# Bos taurus ACTB – Actin, cytoplasmic 1

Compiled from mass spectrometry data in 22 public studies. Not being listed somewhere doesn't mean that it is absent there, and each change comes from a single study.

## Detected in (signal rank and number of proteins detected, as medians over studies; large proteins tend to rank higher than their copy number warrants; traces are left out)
granulosa cells	#1 of 4100 (1 study)
endometrial epithelial cells	#1 of 1700 (1 study)
arcuate nucleus	#4 of 4300 (1 study)
kidney	#6 of 5200 (1 study)
MDBK cells	#6 of 3100 (1 study)
MDBK cells (Bos taurus with Caprine alphaherpesvirus 1)	#6 of 3100 (1 study)
testis	#10 of 4400 (1 study)
myoblasts	#11 of 4800 (1 study)
cerebral cortex	#6 of 1200 (1 study)
embryo	#8 of 1700 (1 study)
liver	#7 of 720 (1 study)
rumen epithelium	#15 of 3000 (1 study)
blastocyst	#14 of 2200 (2 studies, 1 to 28)
4-6 cell embryo	#16 of 1600 (1 study)
8-12 cell embryo	#16 of 1600 (1 study)
rumen wall	#26 of 560 (1 study)
milk somatic cells	#99 of 1500 (1 study)
milk	#51 of 160 (1 study)
longissimus thoracis muscle	#180 of 600 (1 study)

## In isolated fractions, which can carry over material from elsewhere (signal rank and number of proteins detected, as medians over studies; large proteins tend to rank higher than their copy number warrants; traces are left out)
BL20 cells, extracellular vesicles (Bos taurus with Theileria annulata)	#1 of 810 (1 study)
uterine fluid, extracellular vesicles	#4 of 1200 (1 study)
rod outer segments, membranes	#27 of 2900 (1 study)
fetal bovine serum, small extracellular vesicles	#89 of 800 (1 study)
bone, guanidine HCl extract	#100 of 620 (1 study)
articular cartilage, culture medium	#100 of 470 (1 study)

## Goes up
conventional differentiation medium vs undifferentiated myoblasts in myoblast medium [primary bovine myoblast lines derived from skeletal muscle and expanded in culture]: 1.6× (n=2)